**At4g02860, D-amino acid racemase2, Arabidopsis thaliana**

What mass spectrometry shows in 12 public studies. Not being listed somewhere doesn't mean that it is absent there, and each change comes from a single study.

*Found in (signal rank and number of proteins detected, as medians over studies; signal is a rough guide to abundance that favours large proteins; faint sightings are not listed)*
  root — no. 2300 of 7600 (3 studies, 2000 to 5300)
  cultured cells — no. 1900 of 5100 (2 studies, 1200 to 2500)
  seedling — no. 2800 of 6200 (2 studies, 2600 to 3000)
  leaf epidermis (Arabidopsis thaliana with Fusarium graminearum) — no. 2500 of 3600 (1 study)
  cell suspension culture — no. 2900 of 4800 (1 study)
  whole plant — no. 4200 of 7600 (2 studies, 1600 to 6800)

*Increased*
  seedlings of Arabidopsis thaliana Col-0; 150 mM NaCl for 2 days vs untreated, in Col-0: 2.3-fold (n=3)